# Mus musculus Gckr Glucokinase regulatory protein

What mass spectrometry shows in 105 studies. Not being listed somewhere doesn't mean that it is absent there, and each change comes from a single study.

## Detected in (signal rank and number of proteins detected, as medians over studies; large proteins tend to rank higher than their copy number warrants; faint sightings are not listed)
* liver  rank 700 of 4500 (93 studies, middle half 550 to 880)
* hepatocytes  rank 1200 of 4900 (4 studies, 500 to 2500)
* primary hepatocytes  rank 1400 of 4900 (2 studies, 800 to 2000)
* muscle  rank 2200 of 3500 (1 study)
* subcutaneous adipose tissue  rank 5600 of 8700 (1 study)
* visceral adipose tissue  rank 5900 of 8700 (1 study)

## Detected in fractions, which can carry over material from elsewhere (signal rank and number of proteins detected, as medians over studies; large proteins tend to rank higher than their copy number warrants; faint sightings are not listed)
* liver, nuclear extract  rank 390 of 6500 (1 study)
* liver, cytoplasm  rank 520 of 6600 (1 study)
* liver, extracellular matrix  rank 410 of 2800 (1 study)
* liver, post-nuclear supernatant  rank 520 of 3800 (1 study)
* lung, nuclear extract  rank 920 of 7400 (1 study)
* liver, pericentric heterochromatin  rank 530 of 2100 (1 study)
* liver, membranes  rank 760 of 3500 (1 study)

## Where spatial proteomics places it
* cytoplasm  liver

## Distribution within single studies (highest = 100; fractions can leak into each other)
* liver 100, brain 13, kidney 10
* liver 100, brain 12, kidney 11
* liver 100

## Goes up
* Apc/Smad4 intestinal cancer cachexia vs wild-type littermates, females, in liver of C57BL/6N-background mice: 1.3-fold (n=2)
* high-fat diet vs chow diet, both vehicle-treated, in liver tissue of adult male C57BL/6N mice on a high-fat diet vs liver tissue of adult male C57BL/6N mice on a chow diet: 1.6-fold (n=3)
* high-fat diet vs regular chow diet, 3 months, in liver of Ldlr-deficient mice: 1.5-fold (n=6)
* 24 h 2D culture of primary hepatocytes vs whole liver, in primary hepatocytes isolated from liver of adult male C57BL/6NTac mice and 2D-cultured vs liver of adult male C57BL/6NTac mice: 2.3-fold (n=8)

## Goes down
* MYC-driven hepatocellular carcinoma (MYC on) vs normal liver (MYC off), in liver of LAP-tTA/tetO-MYC mice: 2.4-fold (n=9)
* high-fat diet alternating with ketogenic diet vs high-fat diet alone, in liver of adult male C57BL/6J mice: 2-fold (n=2)
* hepatocyte Tsc1 knockout with RagA GTP vs wild type, in livers of adult female mice after 24 h fasting: 1.8-fold (n=4)
* hepatocyte-specific Atg7 knockout vs control, in cytoplasmic fraction of livers from 3-month-old C57BL/6 mice: 1.6-fold

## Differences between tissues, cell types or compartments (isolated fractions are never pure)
* kidney vs liver, ZT10, in Mus musculus nuclear extract: quantified only in Liver ZT10 (n=3)
* liver vs brain, in Mus musculus: 7.7-fold higher (n=2)
* liver vs brain, in Mus musculus: 8-fold higher (n=2)
* lung vs liver, in Mus musculus membranes: quantified only in Liver untreated (n=3)
* lung vs liver, ZT7, in Mus musculus nuclear extract: quantified only in Liver ZT7 (n=3)